# Rhbg, Ammonium transporter Rh type B in Mus musculus

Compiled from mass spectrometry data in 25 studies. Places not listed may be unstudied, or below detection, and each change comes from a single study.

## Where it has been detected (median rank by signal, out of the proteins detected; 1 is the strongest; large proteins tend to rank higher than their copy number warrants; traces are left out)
- kidney tubules  no. 1300 of 6600 (1 study)
- kidney  no. 2000 of 5600 (8 studies, middle half 920 to 3200)
- glomerulus  no. 2300 of 4000 (1 study)
- liver  no. 3300 of 5700 (8 studies, middle half 2900 to 3500)
- paw skin  no. 4700 of 6900 (2 studies, 4300 to 5100)

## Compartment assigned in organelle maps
- plasma membrane  liver

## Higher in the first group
- 4 weeks vs 1 week of age [kidney of C57BL/6J mice]: 2.6x (n=10)
- cold (5 °C) vs thermoneutral (30 °C), 3 weeks [liver of male C57BL/6J mice]: 4.3x (n=8)
- Mov10l1 conditional knockout vs littermate control [testes of adult mice]: 2.3x (n=5)

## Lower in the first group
- unilateral ureteral obstruction vs sham operation [kidney of adult mice]: 4.6x (n=5)
- liver-specific Uox knockout vs control [kidney of mice with hepatocyte-specific Uox deletion and control mice]: 1.6x (n=6)
- hepatocyte Tsc1 knockout with RagA GTP vs wild type [livers of adult female mice after 24 h fasting]: 1.9x (n=4)